Bos taurus WASF2, Actin-binding protein WASF2

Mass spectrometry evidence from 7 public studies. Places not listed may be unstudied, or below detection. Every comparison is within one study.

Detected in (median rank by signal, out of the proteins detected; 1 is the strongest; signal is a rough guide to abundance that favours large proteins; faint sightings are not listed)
  MDBK cells | rank 1500 of 3100 (1 study)
  testis | rank 1800 of 4400 (1 study)
  MDBK cells (Bos taurus with Caprine alphaherpesvirus 1) | rank 1500 of 3100 (1 study)
  myoblasts | rank 2200 of 4800 (1 study)
  arcuate nucleus | rank 2300 of 4300 (1 study)
  granulosa cells | rank 2800 of 4100 (1 study)
  kidney | rank 3500 of 5200 (1 study)

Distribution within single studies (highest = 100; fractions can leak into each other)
  oviduct decellularized extracellular matrix 100, endometrium decellularized extracellular matrix 83, ovarian medulla decellularized extracellular matrix 60, ovarian cortex decellularized extracellular matrix 46